**Protein content of human H1975 lung adenocarcinoma cells after hormone deprivation (rows 1–273 of 3009)**

H1975 is a human non-small cell lung adenocarcinoma cell line. Here the cells were kept for several days in medium with charcoal-stripped serum to remove steroid hormones, then given vehicle only, as the untreated reference for a glucocorticoid treatment. Whole-cell lysates were digested and measured by label-free mass spectrometry.

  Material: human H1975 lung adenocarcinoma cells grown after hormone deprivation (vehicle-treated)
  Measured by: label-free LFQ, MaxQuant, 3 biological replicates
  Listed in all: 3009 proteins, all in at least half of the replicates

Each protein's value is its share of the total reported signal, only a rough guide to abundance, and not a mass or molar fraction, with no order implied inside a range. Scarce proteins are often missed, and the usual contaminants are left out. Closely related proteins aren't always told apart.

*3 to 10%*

| Gene | Name |
| --- | --- |
| ACTG1 | Actin, cytoplasmic 2 |

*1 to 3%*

| Gene name | Protein |
| --- | --- |
| H2AC18/H2AC11/H2AC14/… | Histone H2A type 2-A |

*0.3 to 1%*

| Symbol | Description |
| --- | --- |
| ACTB | Actin, cytoplasmic 1 |
| ALDOA | Fructose-bisphosphate aldolase A |
| ANXA2/ANXA2P2 | Annexin A2 |
| CALR | Calreticulin |
| CANX | Calnexin |
| EEF1A1/EEF1A1P5 | Elongation factor 1-alpha 1 |
| ENO1 | Alpha-enolase |
| FLNA | Filamin-A |
| FUS | RNA-binding protein FUS |
| GAPDH | Glyceraldehyde-3-phosphate dehydrogenase |
| GSTP1 | Glutathione S-transferase P |
| H1-3 | Histone H1.3 |
| H1-5 | Histone H1.5 |
| H2BC5/H2BC9/H2BC15/… | Histone H2B type 1-D |
| H3C15 | Histone H3.2 |
| H4C1 | Histone H4 |
| HNRNPC | Heterogeneous nuclear ribonucleoproteins C1/C2 |
| HSP90AA1 | Heat shock protein HSP 90-alpha |
| HSP90AB1 | Heat shock protein HSP 90-beta |
| HSPA8 | Heat shock cognate 71 kDa protein |
| HSPB1 | Heat shock protein beta-1 |
| HSPD1 | 60 kDa heat shock protein, mitochondrial |
| HSPE1 | 10 kDa heat shock protein, mitochondrial |
| KRT18 | Keratin, type I cytoskeletal 18 |
| KRT19 | Keratin, type I cytoskeletal 19 |
| KRT7 | Keratin, type II cytoskeletal 7 |
| KRT8 | Keratin, type II cytoskeletal 8 |
| LDHA | L-lactate dehydrogenase A chain |
| LGALS1 | Galectin-1 |
| LMNA | Prelamin-A/C |
| MYH9 | Myosin-9 |
| MYL6 | Myosin light polypeptide 6 |
| NPM1 | Nucleophosmin |
| PKM | Pyruvate kinase PKM |
| PPIA | Peptidyl-prolyl cis-trans isomerase A |
| RPLP1 | Large ribosomal subunit protein P1 |
| RPS27A | Ubiquitin-ribosomal protein eS31 fusion protein |
| S100A6 | Protein S100-A6 |
| TPI1 | Triosephosphate isomerase |
| TUBA1B | Tubulin alpha-1B chain |
| TUBB | Tubulin beta chain |
| TUBB4B | Tubulin beta-4B chain |
| VIM | Vimentin |
| YWHAQ | 14-3-3 protein theta |
| YWHAZ | 14-3-3 protein zeta/delta |

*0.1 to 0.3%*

| Symbol | Description |
| --- | --- |
| ACAD9 | Complex I assembly factor ACAD9, mitochondrial |
| ACTN1 | Alpha-actinin-1 |
| ACTN4 | Alpha-actinin-4 |
| AHCY | Adenosylhomocysteinase |
| AHNAK | Neuroblast differentiation-associated protein AHNAK |
| ANXA1 | Annexin A1 |
| ATP5F1A | ATP synthase F(1) complex subunit alpha, mitochondrial |
| ATP5F1B | ATP synthase F(1) complex subunit beta, mitochondrial |
| BASP1 | Brain acid soluble protein 1 |
| CALM3/CALM2/CALM1 | Calmodulin-3 |
| CAV1 | Caveolin-1 |
| CBX3 | Chromobox protein homolog 3 |
| CD44 | CD44 antigen |
| CFL1 | Cofilin-1 |
| CNBP | CCHC-type zinc finger nucleic acid binding protein |
| COTL1 | Coactosin-like protein |
| COX4I1 | Cytochrome c oxidase subunit 4 isoform 1, mitochondrial |
| CPSF7 | Cleavage and polyadenylation specificity factor subunit 7 |
| DHRS2 | Dehydrogenase/reductase SDR family member 2, mitochondrial |
| EEF1A2 | Elongation factor 1-alpha 2 |
| EEF1B2 | Elongation factor 1-beta |
| EEF1D | Elongation factor 1-delta |
| EEF1G | Elongation factor 1-gamma |
| EEF2 | Elongation factor 2 |
| EIF2S1 | Eukaryotic translation initiation factor 2 subunit 1 |
| EIF4A1 | Eukaryotic initiation factor 4A-I |
| EIF4H | Eukaryotic translation initiation factor 4H |
| EIF5A/EIF5AL1 | Eukaryotic translation initiation factor 5A-1 |
| ERH | Enhancer of rudimentary homolog |
| EZR | Ezrin |
| FABP5 | Fatty acid-binding protein 5 |
| GANAB | Neutral alpha-glucosidase AB |
| GOT2 | Aspartate aminotransferase, mitochondrial |
| H2AX/H2AC1 | Histone H2AX |
| H2BC3/H2BC21/H2BC17/… | Histone H2B type 1-B |
| HMGB1 | High mobility group protein B1 |
| HNRNPA1/HNRNPA1L2 | Heterogeneous nuclear ribonucleoprotein A1 |
| HNRNPA2B1 | Heterogeneous nuclear ribonucleoproteins A2/B1 |
| HNRNPAB | Heterogeneous nuclear ribonucleoprotein A/B |
| HNRNPD | Heterogeneous nuclear ribonucleoprotein D0 |
| HNRNPF | Heterogeneous nuclear ribonucleoprotein F |
| HNRNPH1 | Heterogeneous nuclear ribonucleoprotein H |
| HNRNPK | Heterogeneous nuclear ribonucleoprotein K |
| HNRNPL | Heterogeneous nuclear ribonucleoprotein L |
| HNRNPM | Heterogeneous nuclear ribonucleoprotein M |
| HNRNPU | Heterogeneous nuclear ribonucleoprotein U |
| HSP90B1 | Endoplasmin |
| HSPA1A/HSPA1B | Heat shock 70 kDa protein 1A |
| HSPA5 | Endoplasmic reticulum chaperone BiP |
| HSPA9 | Stress-70 protein, mitochondrial |
| IPO4 | Importin-4 |
| KPNB1 | Importin subunit beta-1 |
| LDHB | L-lactate dehydrogenase B chain |
| LRRC59 | Leucine-rich repeat-containing protein 59 |
| MDH2 | Malate dehydrogenase, mitochondrial |
| MIF | Macrophage migration inhibitory factor |
| MSN | Moesin |
| MT2A/MT1M/MT1G | Metallothionein-2 |
| MYL12B/MYL12A | Myosin regulatory light chain 12B |
| NCL | Nucleolin |
| NME2 | Nucleoside diphosphate kinase B |
| P4HB | Protein disulfide-isomerase |
| PCBP1 | Poly(rC)-binding protein 1 |
| PCNA | Proliferating cell nuclear antigen |
| PDIA3 | Protein disulfide-isomerase A3 |
| PDIA4 | Protein disulfide-isomerase A4 |
| PDIA6 | Protein disulfide-isomerase A6 |
| PFN1 | Profilin-1 |
| PGAM1 | Phosphoglycerate mutase 1 |
| PGK1 | Phosphoglycerate kinase 1 |
| PLIN3 | Perilipin-3 |
| PPP2R1A | Serine/threonine-protein phosphatase 2A 65 kDa regulatory subunit A alpha isoform |
| PRDX1 | Peroxiredoxin-1 |
| PRKCSH | Glucosidase 2 subunit beta |
| PTBP1 | Polypyrimidine tract-binding protein 1 |
| PTGES3 | Prostaglandin E synthase 3 |
| RAN | GTP-binding nuclear protein Ran |
| RBM3 | RNA-binding protein 3 |
| RPL13 | Large ribosomal subunit protein eL13 |
| RPL15 | Large ribosomal subunit protein eL15 |
| RPL18 | Large ribosomal subunit protein eL18 |
| RPL19 | Large ribosomal subunit protein eL19 |
| RPL23 | Large ribosomal subunit protein uL14 |
| RPL29 | Large ribosomal subunit protein eL29 |
| RPL4 | Large ribosomal subunit protein uL4 |
| RPL5 | Large ribosomal subunit protein uL18 |
| RPL6 | Large ribosomal subunit protein eL6 |
| RPL7 | Large ribosomal subunit protein uL30 |
| RPL8 | Large ribosomal subunit protein uL2 |
| RPLP0/RPLP0P6 | Large ribosomal subunit protein uL10 |
| RPLP2 | Large ribosomal subunit protein P2 |
| RPS12 | Small ribosomal subunit protein eS12 |
| RPS14 | Small ribosomal subunit protein uS11 |
| RPS19 | Small ribosomal subunit protein eS19 |
| RPS20 | Small ribosomal subunit protein uS10 |
| RPS25 | Small ribosomal subunit protein eS25 |
| RPS28 | Small ribosomal subunit protein eS28 |
| RPS3A | Small ribosomal subunit protein eS1 |
| RPS4X | Small ribosomal subunit protein eS4, X isoform |
| RPS5 | Small ribosomal subunit protein uS7 |
| RPS7 | Small ribosomal subunit protein eS7 |
| RPSA | Small ribosomal subunit protein uS2 |
| S100A10 | Protein S100-A10 |
| S100A11 | Protein S100-A11 |
| SERPINH1 | Serpin H1 |
| SET | Protein SET |
| SFN | 14-3-3 protein sigma |
| SFPQ | Splicing factor, proline- and glutamine-rich |
| SHMT2 | Serine hydroxymethyltransferase, mitochondrial |
| SLC25A5 | ADP/ATP translocase 2 |
| SLC3A2 | Amino acid transporter heavy chain SLC3A2 |
| SOD1 | Superoxide dismutase [Cu-Zn] |
| SPTAN1 | Spectrin alpha chain, non-erythrocytic 1 |
| SRSF2 | Serine/arginine-rich splicing factor 2 |
| SRSF3 | Serine/arginine-rich splicing factor 3 |
| TAGLN2 | Transgelin-2 |
| TKT | Transketolase |
| TPM1 | Tropomyosin alpha-1 chain |
| TPM3 | Tropomyosin alpha-3 chain |
| TPM4 | Tropomyosin alpha-4 chain |
| TRIM28 | Transcription intermediary factor 1-beta |
| TUBB3 | Tubulin beta-3 chain |
| TUFM | Elongation factor Tu, mitochondrial |
| TXN | Thioredoxin |
| TXNDC5 | Thioredoxin domain-containing protein 5 |
| VCP | Transitional endoplasmic reticulum ATPase |
| VDAC1 | Non-selective voltage-gated ion channel VDAC1 |
| YBX1 | Y-box-binding protein 1 |
| YWHAB | 14-3-3 protein beta/alpha |
| YWHAE | 14-3-3 protein epsilon |

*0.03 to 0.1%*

| Gene name | Protein |
| --- | --- |
| AHNAK2 | Protein AHNAK2 |
| AHSA1 | Activator of 90 kDa heat shock protein ATPase homolog 1 |
| ALYREF | THO complex subunit 4 |
| ANP32A | Acidic leucine-rich nuclear phosphoprotein 32 family member A |
| ANXA5 | Annexin A5 |
| ATP5F1D | ATP synthase F(1) complex subunit delta, mitochondrial |
| BANF1 | Barrier-to-autointegration factor |
| C1QBP | Complement component 1 Q subcomponent-binding protein, mitochondrial |
| CALU | Calumenin |
| CCT2 | T-complex protein 1 subunit beta |
| CCT3 | T-complex protein 1 subunit gamma |
| CCT6A | T-complex protein 1 subunit zeta |
| CDC42 | Cell division control protein 42 homolog |
| CLIC1 | Chloride intracellular channel protein 1 |
| CLTC | Clathrin heavy chain 1 |
| COX5A | Cytochrome c oxidase subunit 5A, mitochondrial |
| COX6C | Cytochrome c oxidase subunit 6C |
| CS | Citrate synthase, mitochondrial |
| CYCS | Cytochrome c |
| DBI | Acyl-CoA-binding protein |
| DDOST | Dolichyl-diphosphooligosaccharide--protein glycosyltransferase 48 kDa subunit |
| DHX9 | ATP-dependent RNA helicase A |
| EIF1 | Eukaryotic translation initiation factor 1 |
| EIF3C/EIF3CL | Eukaryotic translation initiation factor 3 subunit C |
| EIF4B | Eukaryotic translation initiation factor 4B |
| EMD | Emerin |
| FKBP1A | Peptidyl-prolyl cis-trans isomerase FKBP1A |
| FLNB | Filamin-B |
| G3BP1 | Ras GTPase-activating protein-binding protein 1 |
| G6PD | Glucose-6-phosphate 1-dehydrogenase |
| GCC1 | GRIP and coiled-coil domain-containing protein 1 |
| GLS | Glutaminase kidney isoform, mitochondrial |
| H2AZ2/H2AZ1 | Histone H2A.V |
| HINT1 | Adenosine 5'-monophosphoramidase HINT1 |
| HMOX1 | Heme oxygenase 1 |
| HNRNPA3 | Heterogeneous nuclear ribonucleoprotein A3 |
| HSP90AB2P | Putative heat shock protein HSP 90-beta 2 |
| ILF3 | Interleukin enhancer-binding factor 3 |
| IMMT | MICOS complex subunit MIC60 |
| IMPDH2 | Inosine-5'-monophosphate dehydrogenase 2 |
| KHDRBS1 | KH domain-containing, RNA-binding, signal transduction-associated protein 1 |
| KHSRP | Far upstream element-binding protein 2 |
| LIMA1 | LIM domain and actin-binding protein 1 |
| MATR3 | Matrin-3 |
| NAP1L1 | Nucleosome assembly protein 1-like 1 |
| NME1 | Nucleoside diphosphate kinase A |
| NOLC1 | Nucleolar and coiled-body phosphoprotein 1 |
| NONO | Non-POU domain-containing octamer-binding protein |
| NUTF2 | Nuclear transport factor 2 |
| PA2G4 | Proliferation-associated protein 2G4 |
| PABPC1 | Polyadenylate-binding protein 1 |
| PARK7 | Parkinson disease protein 7 |
| PCBP2 | Poly(rC)-binding protein 2 |
| PEBP1 | Phosphatidylethanolamine-binding protein 1 |
| PHB2 | Prohibitin-2 |
| PLEC | Plectin |
| PPIB | Peptidyl-prolyl cis-trans isomerase B |
| PRDX3 | Thioredoxin-dependent peroxide reductase, mitochondrial |
| PRDX4 | Peroxiredoxin-4 |
| PSMD2 | 26S proteasome non-ATPase regulatory subunit 2 |
| PTMA | Prothymosin alpha |
| RAB10 | Ras-related protein Rab-10 |
| RAB1B | Ras-related protein Rab-1B |
| RANBP1 | Ran-specific GTPase-activating protein |
| RCN1 | Reticulocalbin-1 |
| RPL10A | Large ribosomal subunit protein uL1 |
| RPL12 | Large ribosomal subunit protein uL11 |
| RPL17 | Large ribosomal subunit protein uL22 |
| RPL22 | Large ribosomal subunit protein eL22 |
| RPL23A | Large ribosomal subunit protein uL23 |
| RPL27 | Large ribosomal subunit protein eL27 |
| RPL3 | Large ribosomal subunit protein uL3 |
| RPL7A | Large ribosomal subunit protein eL8 |
| RPS11 | Small ribosomal subunit protein uS17 |
| RPS13 | Small ribosomal subunit protein uS15 |
| RPS15 | Small ribosomal subunit protein uS19 |
| RPS18 | Small ribosomal subunit protein uS13 |
| RPS2 | Small ribosomal subunit protein uS5 |
| RPS21 | Small ribosomal subunit protein eS21 |
| RTN4 | Reticulon-4 |
| SERBP1 | SERPINE1 mRNA-binding protein 1 |
| SLC25A3 | Solute carrier family 25 member 3 |
| SRSF7 | Serine/arginine-rich splicing factor 7 |
| SSBP1 | Single-stranded DNA-binding protein, mitochondrial |
| STIP1 | Stress-induced-phosphoprotein 1 |
| SUMO2 | Small ubiquitin-related modifier 2 |
| SYNCRIP | Heterogeneous nuclear ribonucleoprotein Q |
| TCP1 | T-complex protein 1 subunit alpha |
| TFRC | Transferrin receptor protein 1 |
| TPT1 | Translationally-controlled tumor protein |
| UBA1 | Ubiquitin-like modifier-activating enzyme 1 |
| UBE2L3 | Ubiquitin-conjugating enzyme E2 L3 |
| XRCC5 | X-ray repair cross-complementing protein 5 |
| XRCC6 | X-ray repair cross-complementing protein 6 |
| YWHAG | 14-3-3 protein gamma |
| YWHAH | 14-3-3 protein eta |

Actins, histones, tubulins, glycolytic enzymes and chaperones lead the list, as expected for a proliferating cell line. Epithelial keratins 7, 8, 18 and 19 rank high alongside vimentin, so these carcinoma cells express both epithelial and mesenchymal intermediate filaments.